Streptomyces coelicolor Uncharacterized protein (SCO6124)

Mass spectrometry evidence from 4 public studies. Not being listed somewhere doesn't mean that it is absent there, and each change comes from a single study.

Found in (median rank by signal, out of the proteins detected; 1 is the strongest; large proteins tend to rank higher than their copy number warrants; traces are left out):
  cultured cells  no. 850 of 1800 (3 studies, 99 to 970)

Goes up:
  M1152 vs M145 at 33 h after inoculation [mycelium of Streptomyces coelicolor M1152 from batch fermentations vs mycelium of Streptomyces coelicolor M145 from batch fermentations]: 1.9x (n=3)
  strain 2H1I vs wild type [Streptomyces coelicolor colonies grown on SFM agar]: 2.1x (n=3)
  strain 9H1A vs wild type [Streptomyces coelicolor colonies grown on SFM agar]: 2.1x (n=3)

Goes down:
  atrA overexpression vs empty vector, both in scbA deletion strain, 27 h [Streptomyces coelicolor A3(2) scbA deletion strains grown on solid 79NG medium]: 1.7x (n=3)